# SPRYD7 SPRY domain-containing protein 7, Homo sapiens (entries 1 to 197 of 395)

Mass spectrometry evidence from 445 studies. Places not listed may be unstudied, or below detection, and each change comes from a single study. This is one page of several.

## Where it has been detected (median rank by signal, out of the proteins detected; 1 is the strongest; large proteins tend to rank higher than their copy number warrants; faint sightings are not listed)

- soleus muscle  rank 410 of 5800 (1 study)
- sperm  rank 520 of 4000 (7 studies, 300 to 1600)
- pancreatic islets  rank 2300 of 6900 (1 study)
- skin organoid epidermis  rank 2300 of 7100 (1 study)
- 2-cell embryo  rank 2200 of 6100 (1 study)
- T47D cells  rank 2200 of 5900 (3 studies, 1200 to 3200)
- motor cortex  rank 1600 of 3000 (1 study)
- semen  rank 1200 of 1800 (1 study)
- iPSC-derived macrophages  rank 2500 of 7200 (2 studies, 2300 to 2700)
- MRC-5 cells (Homo sapiens with Simian adenovirus Y25 with Severe acute respiratory syndrome coronavirus 2)  rank 2300 of 5900 (1 study)
- THP-1 cells  rank 2300 of 6000 (3 studies, 2000 to 4100)
- THP-1 macrophages  rank 2200 of 5500 (3 studies, 2000 to 3200)
- HFF-1 cells  rank 2500 of 6500 (2 studies, 1400 to 3600)
- granulosa cells  rank 2200 of 5200 (2 studies, 2100 to 2300)
- renal proximal tubular epithelial cells (Homo sapiens with BK polyomavirus)  rank 2500 of 6400 (1 study)
- jejunal enterocytes  rank 2400 of 6200 (1 study)
- KM12L4a cells  rank 2300 of 5600 (1 study)
- DU145 cells  rank 2500 of 6200 (2 studies, 2400 to 2600)
- LNCaP cells  rank 2500 of 6400 (4 studies, 2100 to 3100)
- SK-N-BE(2) cells  rank 2800 of 7600 (1 study)
- Flp-In T-REx 293 cells  rank 3000 of 8300 (1 study)
- MFM223 and MDA-MB-231 cells  rank 2700 of 6900 (1 study)
- HFFF2 cells  rank 2700 of 6700 (1 study)
- prostate cancer organoids  rank 2700 of 7100 (1 study)
- HFFF2 cells (Homo sapiens with Human betaherpesvirus 5)  rank 2700 of 6800 (1 study)
- A549 cells (Homo sapiens with Influenza A virus)  rank 3000 of 8600 (3 studies, 3000 to 4400)
- MRC-5 cells  rank 2500 of 5900 (1 study)
- pheochromocytoma cells  rank 2000 of 3600 (1 study)
- renal proximal tubular epithelial cells  rank 2700 of 6400 (1 study)
- fibroblasts (Homo sapiens with human cytomegalovirus)  rank 2700 of 6600 (1 study)
- astrocytes  rank 2300 of 4800 (2 studies, 2100 to 2500)
- KYSE-270 cells  rank 3100 of 8300 (1 study)
- iPSC-derived neurons  rank 2900 of 7500 (4 studies, 290 to 4200)
- SUM159PT cells  rank 2700 of 6400 (3 studies, 2300 to 4800)
- pancreatic stroma  rank 2500 of 5300 (1 study)
- HT-1080 cells  rank 2800 of 6600 (4 studies, 1700 to 3700)
- NCI-H660 cells  rank 3300 of 9500 (1 study)
- intestinal organoid monolayers (Homo sapiens with microbial community)  rank 2700 of 6300 (1 study)
- microglia  rank 2900 of 7200 (1 study)
- HBLAK cells  rank 1700 of 2400 (1 study)
- jejunal enteroids  rank 2800 of 6700 (1 study)
- glioblastoma primary cells  rank 2000 of 3200 (1 study)
- SK-MEL-28 cells  rank 3600 of 11000 (1 study)
- meibomian gland carcinoma cells  rank 2100 of 3800 (1 study)
- A-498 cells  rank 3000 of 7400 (1 study)
- fibroblasts  rank 2700 of 6000 (4 studies, 1000 to 4400)
- MDA-MB-415 cells  rank 2200 of 4000 (1 study)
- N/TERT-1 keratinocytes  rank 2900 of 6900 (1 study)
- blood  rank 2100 of 3400 (1 study)
- MCF-7 cells  rank 3000 of 7000 (12 studies, middle half 2800 to 4200)
- articular chondrocytes  rank 3100 of 7200 (1 study)
- LS180 cells  rank 3800 of 11000 (1 study)
- myoblasts  rank 2100 of 3400 (1 study)
- prostate cancer cells  rank 3600 of 9600 (1 study)
- H441 cells  rank 3200 of 7600 (1 study)
- thoracic aorta  rank 3000 of 6800 (1 study)
- HPNE cells  rank 2600 of 4900 (1 study)
- valve interstitial cells  rank 3200 of 7600 (1 study)
- placenta barrier model  rank 3100 of 7000 (1 study)
- skin fibroblasts  rank 2600 of 5100 (4 studies, 1500 to 3500)
- right atrium  rank 2700 of 5200 (2 studies, 2200 to 3100)
- Flp-In 293 cells  rank 3200 of 7700 (1 study)
- astrocytes (Homo sapiens with Human immunodeficiency virus 1 with Severe acute respiratory syndrome coronavirus 2)  rank 2800 of 5600 (1 study)
- breast tumor  rank 2500 of 4600 (1 study)
- EGI-1 cells  rank 2800 of 5800 (1 study)
- ES-2 cells  rank 2600 of 4800 (1 study)
- astrocytes (Homo sapiens with Severe acute respiratory syndrome coronavirus 2)  rank 2800 of 5600 (1 study)
- SU.86.86 cells  rank 3400 of 7900 (1 study)
- U2OS cells  rank 3300 of 7700 (6 studies, 2300 to 4700)
- platelets  rank 2300 of 3600 (2 studies, 2000 to 2600)
- IMR-90 cells  rank 3300 of 7500 (1 study)
- K029A cells  rank 3100 of 6600 (1 study)
- hTERT RPE-1 cells  rank 3400 of 7800 (2 studies, 2600 to 4200)
- BE(2)-C cells  rank 3400 of 7400 (1 study)
- VCaP cells  rank 3300 of 7100 (1 study)
- iPSC-derived astrocytes  rank 3300 of 6900 (3 studies, 770 to 4200)
- proximal tubular epithelial cells  rank 3200 of 6400 (1 study)
- cardiac endothelial cells  rank 3600 of 8400 (1 study)
- BJ-5ta cells  rank 3200 of 6400 (1 study)
- dentate gyrus  rank 2800 of 4900 (1 study)
- HCC1937 cells  rank 2600 of 4100 (1 study)
- MCF7 and T47D cells  rank 3500 of 7400 (1 study)
- liver endothelial cells  rank 3700 of 8400 (1 study)
- HL-60 cells  rank 2500 of 3800 (1 study)
- LM2 cells  rank 3400 of 7100 (1 study)
- MelJuSo cells  rank 3300 of 6700 (1 study)
- H1299 cells  rank 3600 of 7500 (2 studies, 2700 to 4400)
- Kasumi-1 cells  rank 2800 of 4500 (1 study)
- temporal cortex  rank 2800 of 4800 (2 studies, 2500 to 3200)
- bile duct  rank 2800 of 4600 (1 study)
- HCT116 cells  rank 3400 of 6700 (17 studies, middle half 2900 to 4300)
- iPSC-derived cortical neurons  rank 2800 of 4600 (1 study)
- SK-MEL-239 cells  rank 2800 of 4700 (1 study)
- bladder cancer cell lines  rank 2900 of 4900 (1 study)
- pericytes  rank 3300 of 6500 (1 study)
- QH cells  rank 2500 of 3500 (1 study)
- Hs 578T cells  rank 3200 of 5800 (1 study)
- HFFF-TERT fibroblasts (Homo sapiens with Vaccinia virus)  rank 3500 of 6900 (2 studies, 3300 to 3700)
- SW1463 cells  rank 3900 of 8600 (1 study)
- blood outgrowth endothelial cells  rank 3800 of 8300 (1 study)
- HUVEC  rank 3600 of 7300 (4 studies, 2500 to 4400)
- PC-3 cells  rank 3600 of 7500 (5 studies, 2600 to 5200)
- H460 cells  rank 3400 of 6500 (1 study)
- OECM-1 cells  rank 3400 of 6700 (1 study)
- 1BR3-hTERT cells  rank 3600 of 7400 (1 study)
- Calu-3 cells  rank 3600 of 7400 (2 studies)
- right atrial appendage  rank 2600 of 3900 (1 study)
- iPSC-derived endothelial cells  rank 3500 of 6700 (1 study)
- frontal cortex  rank 2700 of 4100 (1 study)
- mesenchymal stem cells  rank 3300 of 6300 (3 studies, 1800 to 3400)
- germinal vesicle oocytes  rank 3300 of 6000 (1 study)
- TT cells  rank 3800 of 8100 (1 study)
- LP-1 cells  rank 3800 of 8100 (1 study)
- PSN1 cells  rank 4000 of 8900 (1 study)
- MCF10A cells  rank 3600 of 7300 (4 studies, 3000 to 4900)
- induced hepatocytes  rank 3300 of 5900 (1 study)
- HepG2 cells  rank 3800 of 7800 (12 studies, middle half 3300 to 4000)
- jejunal mucosa  rank 3500 of 6400 (1 study)
- iPSC-derived midbrain dopaminergic neurons  rank 3600 of 6800 (2 studies, 3300 to 3800)
- MAST109 cells  rank 4000 of 8700 (1 study)
- colorectal cancer organoids  rank 3500 of 6400 (1 study)
- liver  rank 3100 of 5100 (2 studies, 2700 to 3500)
- TIG-3 cells  rank 3600 of 6700 (1 study)
- hepatic stellate cells  rank 3500 of 6400 (1 study)
- bone marrow mesenchymal stem cells  rank 3700 of 7100 (1 study)
- aortic endothelial cells  rank 4000 of 8600 (1 study)
- bronchial epithelial cells (Homo sapiens with Severe acute respiratory syndrome coronavirus 2)  rank 3200 of 5400 (1 study)
- monocyte-derived macrophages  rank 3300 of 5800 (5 studies, 2700 to 4000)
- bronchial epithelial cells (Homo sapiens with Severe acute respiratory syndrome-related coronavirus)  rank 3200 of 5400 (1 study)
- myocardium  rank 3400 of 6000 (1 study)
- HSMM-C3 cells  rank 2800 of 4100 (1 study)
- KM12 cells  rank 3300 of 5500 (2 studies, 2300 to 4200)
- KCNR cells  rank 4100 of 8700 (1 study)
- cholangiocytes  rank 3800 of 7500 (1 study)
- HEK293A cells  rank 2900 of 4400 (1 study)
- exocrine pancreas  rank 3700 of 6700 (1 study)
- kidney tubular epithelial cells  rank 4300 of 9200 (1 study)
- keratinocytes  rank 3000 of 4500 (2 studies, 2700 to 3300)
- Panc-1 cells  rank 3800 of 7200 (4 studies, 2900 to 5400)
- HFFF-TERT fibroblasts (Homo sapiens with human cytomegalovirus)  rank 3800 of 7300 (1 study)
- AC16 cells (Homo sapiens with Severe acute respiratory syndrome coronavirus 2)  rank 3000 of 4400 (1 study)
- MOLM-13 cells  rank 3600 of 6600 (2 studies, 2100 to 5200)
- HFFF-TERT fibroblasts  rank 3700 of 6900 (2 studies, 3600 to 3900)
- A549-ACE2 cells (Homo sapiens with Severe acute respiratory syndrome-related coronavirus)  rank 3400 of 5700 (1 study)
- MV4-11 cells  rank 3900 of 7400 (3 studies, 3300 to 4200)
- MDA-MB-231 cells  rank 3400 of 5700 (15 studies, middle half 2800 to 4000)
- DLD-1 cells  rank 4000 of 7800 (4 studies, 2500 to 4600)
- telencephalic organoids  rank 3500 of 5900 (1 study)
- organotypic epidermis  rank 3700 of 6700 (1 study)
- Calu-3 cells (Homo sapiens with Severe acute respiratory syndrome coronavirus 2)  rank 3900 of 7400 (3 studies, 3500 to 4500)
- white matter  rank 3800 of 6900 (1 study)
- cultured adipocytes  rank 3600 of 6000 (1 study)
- KM12SM cells  rank 3800 of 6700 (1 study)
- iPSC-derived neuronal cells  rank 4000 of 7600 (1 study)
- HAP1 cells  rank 3900 of 7100 (7 studies, 900 to 6100)
- ARPE-19 cells  rank 3700 of 6600 (2 studies, 3000 to 4400)
- liver sinusoidal endothelial cells  rank 3800 of 6800 (1 study)
- A375 cells  rank 3800 of 6800 (7 studies, 3400 to 4900)
- Caco-2 cells (Homo sapiens with Severe acute respiratory syndrome coronavirus 2)  rank 4000 of 7400 (1 study)
- pericytes (Homo sapiens with Human immunodeficiency virus 1 with Severe acute respiratory syndrome coronavirus 2)  rank 3700 of 6500 (1 study)
- lung endothelial cells  rank 4300 of 8500 (1 study)
- MEL202 R625G-DEG cells  rank 4100 of 7900 (1 study)
- A549 cells  rank 4000 of 7400 (15 studies, middle half 3400 to 4500)
- A549-ACE2 cells (Homo sapiens with Severe acute respiratory syndrome coronavirus 2)  rank 3500 of 5700 (1 study)
- A549-ACE2 cells  rank 3500 of 5700 (1 study)
- Caco-2 cells  rank 3700 of 6300 (2 studies, 3400 to 4000)
- BT-20 cells  rank 3600 of 6000 (2 studies, 2200 to 5100)
- VL-17A cells  rank 3700 of 6100 (1 study)
- NCI-H2030 cells  rank 3300 of 5000 (1 study)
- CaOV3 cells  rank 3300 of 5000 (1 study)
- iPSC-derived cardioids  rank 3200 of 4600 (1 study)
- left ventricle  rank 3900 of 6700 (2 studies, 3700 to 4000)
- HPAF-II cells  rank 3300 of 4900 (1 study)
- KURAMOCHI cells  rank 3400 of 5100 (1 study)
- HaCaT cells  rank 4500 of 9000 (2 studies, 4400 to 4600)
- embryonic stem cells  rank 4000 of 7200 (1 study)
- U-87 MG cells  rank 4200 of 7900 (2 studies, 3500 to 5000)
- lung  rank 4700 of 9800 (2 studies)
- HEK293T cells  rank 4000 of 7300 (11 studies, middle half 3600 to 4700)
- bone marrow mesenchymal stromal cells  rank 3300 of 4800 (2 studies, 2600 to 4000)
- brain endothelial cells  rank 4400 of 8500 (1 study)
- osteoblasts  rank 4000 of 7100 (1 study)
- HEK293 Flp-In cells  rank 4400 of 8400 (1 study)
- kidney endothelial cells  rank 4400 of 8500 (1 study)
- HEK293 cells  rank 4200 of 7600 (18 studies, middle half 3300 to 4800)
- umbilical vein endothelial cells  rank 3800 of 6200 (2 studies, 3500 to 4100)
- MDA-MB-468 cells  rank 5000 of 11000 (1 study)
- CD4+ T cells  rank 4200 of 7700 (1 study)
- differentiated neural progenitor cells  rank 3700 of 5900 (1 study)
- pericytes (Homo sapiens with Severe acute respiratory syndrome coronavirus 2)  rank 3900 of 6500 (1 study)
- glioblastoma cells  rank 4500 of 8700 (2 studies, 4000 to 5100)
- dermal fibroblasts  rank 3700 of 5800 (7 studies, 1600 to 4500)
- HFF-1 cells (Homo sapiens with Human betaherpesvirus 5)  rank 3500 of 5100 (1 study)
- bronchial epithelial cells  rank 3600 of 5500 (1 study)
- KM12C cells  rank 4000 of 6800 (1 study)
- SW480 cells  rank 4200 of 7400 (6 studies, 2400 to 5400)
- left atrium  rank 3600 of 5300 (1 study)